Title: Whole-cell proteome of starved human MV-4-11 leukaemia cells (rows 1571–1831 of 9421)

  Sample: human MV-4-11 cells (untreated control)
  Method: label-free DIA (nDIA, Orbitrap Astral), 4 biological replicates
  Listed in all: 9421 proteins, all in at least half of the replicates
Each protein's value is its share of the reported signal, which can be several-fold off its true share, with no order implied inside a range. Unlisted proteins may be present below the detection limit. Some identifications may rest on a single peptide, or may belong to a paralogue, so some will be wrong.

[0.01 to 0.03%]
AAAS (Aladin); AASDHPPT (L-aminoadipate-semialdehyde dehydrogenase-phosphopantetheinyl transferase); ABCF2 (ATP-binding cassette sub-family F member 2); ABHD10 (Palmitoyl-protein thioesterase ABHD10, mitochondrial); ABHD12 (Lysophosphatidylserine lipase ABHD12); ACAD9 (Complex I assembly factor ACAD9, mitochondrial); ACO1 (Cytoplasmic aconitate hydratase); ADAP2 (Arf-GAP with dual PH domain-containing protein 2); AFG3L2 (Mitochondrial inner membrane m-AAA protease component AFG3L2); AK3 (GTP:AMP phosphotransferase AK3, mitochondrial); ALDH4A1 (Delta-1-pyrroline-5-carboxylate dehydrogenase, mitochondrial).
ANXA13 (Annexin A13); AP3S1 (AP-3 complex subunit sigma-1); ARL2 (ADP-ribosylation factor-like protein 2); ARL6IP5 (PRA1 family protein 3); ARMC6 (Armadillo repeat-containing protein 6); ATOX1 (Copper transport protein ATOX1); ATP13A1 (Endoplasmic reticulum transmembrane helix translocase); ATP5MJ (ATP synthase F(0) complex subunit j, mitochondrial); ATP6V1C1 (V-type proton ATPase subunit C 1); BID (BH3-interacting domain death agonist); BOP1 (Ribosome biogenesis protein BOP1).
BPNT1 (3'(2'),5'-bisphosphate nucleotidase 1); BTF3L4 (Transcription factor BTF3 homolog 4); BYSL (Bystin); CARM1 (Histone-arginine methyltransferase CARM1); CCAR1 (Cell division cycle and apoptosis regulator protein 1); CDK6 (Cyclin-dependent kinase 6); CGGBP1 (CGG triplet repeat-binding protein 1); CHAMP1 (Chromosome alignment-maintaining phosphoprotein 1); CHD3 (Chromodomain-helicase-DNA-binding protein 3); CHORDC1 (Cysteine and histidine-rich domain-containing protein 1); CHRAC1 (Chromatin accessibility complex protein 1).
CKAP5 (Cytoskeleton-associated protein 5); COPS5 (COP9 signalosome complex subunit 5); CPSF1 (Cleavage and polyadenylation specificity factor subunit 1); CSTF1 (Cleavage stimulation factor subunit 1); CSTF2T (Cleavage stimulation factor subunit 2 tau variant); CTNNBL1 (Beta-catenin-like protein 1); DDB2 (DNA damage-binding protein 2); DERL1 (Derlin-1); DFFA (DNA fragmentation factor subunit alpha); DHRS7 (Dehydrogenase/reductase SDR family member 7); DIABLO (Diablo IAP-binding mitochondrial protein).
DOK2 (Docking protein 2); DRAP1 (Dr1-associated corepressor); DYNC1I2 (Cytoplasmic dynein 1 intermediate chain 2); EBP (3-beta-hydroxysteroid-Delta(8),Delta(7)-isomerase); EIF2B1 (Translation initiation factor eIF2B subunit alpha); FADS2 (Acyl-CoA 6-desaturase); FAM120A (Constitutive coactivator of PPAR-gamma-like protein 1); FAM3C (Protein FAM3C); FNTA (Protein farnesyltransferase/geranylgeranyltransferase type-1 subunit alpha); FTL (Ferritin light chain); FTSJ3 (pre-rRNA 2'-O-ribose RNA methyltransferase FTSJ3).
FXR1 (RNA-binding protein FXR1); GFM1 (Elongation factor G, mitochondrial); GLRX (Glutaredoxin-1); GLS (Glutaminase kidney isoform, mitochondrial); GLYR1 (Cytokine-like nuclear factor N-PAC); GMFB (Glia maturation factor beta); GNAS (Guanine nucleotide-binding protein G(s) subunit alpha isoforms XLas); GNL1 (Guanine nucleotide-binding protein-like 1); GNS (N-acetylglucosamine-6-sulfatase); GPD2 (Glycerol-3-phosphate dehydrogenase, mitochondrial); GPS1 (COP9 signalosome complex subunit 1).
GRK2 (Beta-adrenergic receptor kinase 1); GSS (Glutathione synthetase); GTF2F2 (General transcription factor IIF subunit 2); GTPBP4 (GTP-binding protein 4); HIBCH (3-hydroxyisobutyryl-CoA hydrolase, mitochondrial); HSD17B11 (Estradiol 17-beta-dehydrogenase 11); HTT (Huntingtin); IK (Protein Red); IQGAP2 (Ras GTPase-activating-like protein IQGAP2); KIF2A (Kinesin-like protein KIF2A); KTN1 (Kinectin).
LSS (Lanosterol synthase); LTA4H (Leukotriene A-4 hydrolase); LYRM7 (Complex III assembly factor LYRM7); MAD2L1 (Mitotic spindle assembly checkpoint protein MAD2A); MAGT1 (Dolichyl-diphosphooligosaccharide--protein glycosyltransferase subunit MAGT1); MAK16 (Protein MAK16 homolog); MAP3K20 (Mitogen-activated protein kinase kinase kinase 20); MAST4 (Microtubule-associated serine/threonine-protein kinase 4); MIX23 (Protein MIX23); MMP14 (Matrix metalloproteinase-14); MRPL37 (Large ribosomal subunit protein mL37).
MRPL45 (Large ribosomal subunit protein mL45); MRPL48 (Large ribosomal subunit protein mL48); MRPL58 (Large ribosomal subunit protein mL62); MRPL9 (Large ribosomal subunit protein bL9m); MRPS16 (Small ribosomal subunit protein bS16m); MRPS17 (Small ribosomal subunit protein uS17m); MRPS7 (Small ribosomal subunit protein uS7m); MYG1 (MYG1 exonuclease); NDUFB4 (NADH dehydrogenase [ubiquinone] 1 beta subcomplex subunit 4); NELFB (Negative elongation factor B); NENF (Neudesin).
NIPSNAP1 (Protein NipSnap homolog 1); NQO2 (Ribosyldihydronicotinamide dehydrogenase [quinone]); NRM (Nurim); NUDCD1 (NudC domain-containing protein 1); NUP153 (Nuclear pore complex protein Nup153); NUP160 (Nuclear pore complex protein Nup160); NUP98 (Nuclear pore complex protein Nup98-Nup96); OSBP (Oxysterol-binding protein 1); OSGEP (tRNA N6-adenosine threonylcarbamoyltransferase); OTULINL (Inactive ubiquitin thioesterase OTULINL); PAIP1 (Polyadenylate-binding protein-interacting protein 1).
PAPSS1 (Bifunctional 3'-phosphoadenosine 5'-phosphosulfate synthase 1); PCYT1B (Choline-phosphate cytidylyltransferase B); PEA15 (Astrocytic phosphoprotein PEA-15); PGM1 (Phosphoglucomutase-1); PIN4 (Peptidyl-prolyl cis-trans isomerase NIMA-interacting 4); PKN1 (Serine/threonine-protein kinase N1); PMM2 (Phosphomannomutase 2); PMVK (Phosphomevalonate kinase); POR (NADPH--cytochrome P450 reductase); PPP1R7 (Protein phosphatase 1 regulatory subunit 7); PPP2R5C (Serine/threonine-protein phosphatase 2A 56 kDa regulatory subunit gamma isoform).
PPP3R1 (Calcineurin subunit B type 1); PSMB8 (Proteasome subunit beta type-8); PSMG1 (Proteasome assembly chaperone 1); PTDSS1 (Phosphatidylserine synthase 1); PTPN11 (Tyrosine-protein phosphatase non-receptor type 11); PTPN7 (Tyrosine-protein phosphatase non-receptor type 7); PYCR3 (Pyrroline-5-carboxylate reductase 3); PYM1 (Partner of Y14 and mago); RAB34 (Ras-related protein Rab-34); RABL6 (Rab-like protein 6); RAD50 (DNA repair protein RAD50).
RAE1 (mRNA export factor RAE1); RALB (Ras-related protein Ral-B); RAP1A (Ras-related protein Rap-1A); RFC3 (Replication factor C subunit 3); RNASEH2C (Ribonuclease H2 subunit C); RNMT (mRNA cap guanine-N(7) methyltransferase); RPP30 (Ribonuclease P protein subunit p30); RPS6KA3 (Ribosomal protein S6 kinase alpha-3); RRP9 (U3 small nucleolar RNA-interacting protein 2); SAFB (Scaffold attachment factor B1); SAP18 (Histone deacetylase complex subunit SAP18).
SARS2 (Serine--tRNA ligase, mitochondrial); SCCPDH (Saccharopine dehydrogenase-like oxidoreductase); SF3B5 (Splicing factor 3B subunit 5); SGTA (Small glutamine-rich tetratricopeptide repeat-containing protein alpha); SLC16A1 (Monocarboxylate transporter 1); SLC29A1 (Equilibrative nucleoside transporter 1); SMCHD1 (Structural maintenance of chromosomes flexible hinge domain-containing protein 1); SNRPF (Small nuclear ribonucleoprotein F); SNTB2 (Beta-2-syntrophin); SNX2 (Sorting nexin-2); SNX6 (Sorting nexin-6).
SOD2 (Superoxide dismutase [Mn], mitochondrial); SPART (Spartin); SRRM1 (Serine/arginine repetitive matrix protein 1); STAT3 (Signal transducer and activator of transcription 3); STUB1 (E3 ubiquitin-protein ligase CHIP); STXBP3 (Syntaxin-binding protein 3); SUMF2 (Inactive C-alpha-formylglycine-generating enzyme 2); TAPBP (Tapasin); TBC1D15 (TBC1 domain family member 15); TFG (Protein TFG); TIMM8A (Mitochondrial import inner membrane translocase subunit Tim8 A).
TKFC (Triokinase/FMN cyclase); TMED2 (Transmembrane emp24 domain-containing protein 2); TMED5 (Transmembrane emp24 domain-containing protein 5); TMEM126A (Transmembrane protein 126A); TMEM205 (Transmembrane protein 205); TMOD3 (Tropomodulin-3); TNPO3 (Transportin-3); TOMM34 (Mitochondrial import receptor subunit TOM34); TOP1MT (DNA topoisomerase I, mitochondrial); TP53RK (EKC/KEOPS complex subunit TP53RK); TPD52 (Tumor protein D52).
TRA2A (Transformer-2 protein homolog alpha); TRAPPC3 (Trafficking protein particle complex subunit 3); TRAPPC4 (Trafficking protein particle complex subunit 4); TSFM (Elongation factor Ts, mitochondrial); TSNAX (Translin-associated protein X); TSPAN13 (Tetraspanin-13); TSR1 (Pre-rRNA-processing protein TSR1 homolog); UBE2O ((E3-independent) E2 ubiquitin-conjugating enzyme); UBR4 (E3 ubiquitin-protein ligase UBR4); UBXN1 (UBX domain-containing protein 1); UCHL5 (Ubiquitin carboxyl-terminal hydrolase isozyme L5).
UFC1 (Ubiquitin-fold modifier-conjugating enzyme 1); UFD1 (Ubiquitin recognition factor in ER-associated degradation protein 1); UNC45A (Protein unc-45 homolog A); USP39 (Ubiquitin carboxyl-terminal hydrolase 39); VPS25 (Vacuolar protein-sorting-associated protein 25); VPS26B (Vacuolar protein sorting-associated protein 26B); WNK3 (Serine/threonine-protein kinase WNK3); XRCC1 (DNA repair protein XRCC1); YES1 (Tyrosine-protein kinase Yes); ZNF326 (DBIRD complex subunit ZNF326).

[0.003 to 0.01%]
AGK (Acylglycerol kinase, mitochondrial); ALDH16A1 (Aldehyde dehydrogenase family 16 member A1); ARPP19 (cAMP-regulated phosphoprotein 19); ATCAY (Caytaxin); ATP6V1G1 (V-type proton ATPase subunit G 1); CISD2 (CDGSH iron-sulfur domain-containing protein 2); CTBP2 (C-terminal-binding protein 2); CYB5R1 (NADH-cytochrome b5 reductase 1); CYFIP2 (Cytoplasmic FMR1-interacting protein 2); DCK (Deoxycytidine kinase); DDX46 (Probable ATP-dependent RNA helicase DDX46); DDX47 (Probable ATP-dependent RNA helicase DDX47); DPP7 (Dipeptidyl peptidase 2); EIF2B3 (Translation initiation factor eIF2B subunit gamma); ELAC2 (Zinc phosphodiesterase ELAC protein 2); EMC1 (ER membrane protein complex subunit 1); EML4 (Echinoderm microtubule-associated protein-like 4); GMPR2 (GMP reductase 2); GYG1 (Glycogenin-1); HSPA14 (Heat shock 70 kDa protein 14); ICAM3 (Intercellular adhesion molecule 3); KPNA1 (Importin subunit alpha-5); LSM5 (U6 snRNA-associated Sm-like protein LSm5); MAP4K4 (Mitogen-activated protein kinase kinase kinase kinase 4); MCCC2 (Methylcrotonoyl-CoA carboxylase beta chain, mitochondrial); Mgu (Uroporphyrinogen-III synthase); MICAL1 ([F-actin]-monooxygenase MICAL1); MRI1 (Methylthioribose-1-phosphate isomerase).
MRPL22 (Large ribosomal subunit protein uL22m); MRPL3 (Large ribosomal subunit protein uL3m); MRPS22 (Small ribosomal subunit protein mS22); MYO1C (Unconventional myosin-Ic); NCLN (BOS complex subunit NCLN); NDUFS7 (NADH dehydrogenase [ubiquinone] iron-sulfur protein 7, mitochondrial); NT5DC2 (5'-nucleotidase domain-containing protein 2); NUBP2 (Cytosolic Fe-S cluster assembly factor NUBP2); NUP43 (Nucleoporin Nup43); OCIAD1 (OCIA domain-containing protein 1); PCBD1 (Pterin-4-alpha-carbinolamine dehydratase); PDE12 (2',5'-phosphodiesterase 12); PDS5A (Sister chromatid cohesion protein PDS5 homolog A); PHF5A (PHD finger-like domain-containing protein 5A); PLD4 (5'-3' exonuclease PLD4); POLE3 (DNA polymerase epsilon subunit 3); POLR1C (DNA-directed RNA polymerases I and III subunit RPAC1); PRPSAP1 (Phosphoribosyl pyrophosphate synthase-associated protein 1); PTRH2 (Peptidyl-tRNA hydrolase 2, mitochondrial); RAB6A (Ras-related protein Rab-6A); RNASEH2A (Ribonuclease H2 subunit A); RTF1 (RNA polymerase-associated protein RTF1 homolog); SCRIB (Protein scribble homolog); SEC23IP (SEC23-interacting protein); SH3GL2 (Endophilin-A1); SLTM (SAFB-like transcription modulator); STAU1 (Double-stranded RNA-binding protein Staufen homolog 1); STING1 (Stimulator of interferon genes protein).
SYK (Tyrosine-protein kinase SYK); THOP1 (Thimet oligopeptidase); TM9SF3 (Transmembrane 9 superfamily member 3); TRMT112 (Multifunctional methyltransferase subunit TRM112-like protein); UBA6 (Ubiquitin-like modifier-activating enzyme 6); UBE2T (Ubiquitin-conjugating enzyme E2 T); UCK2 (Uridine-cytidine kinase 2); WDR12 (Ribosome biogenesis protein WDR12).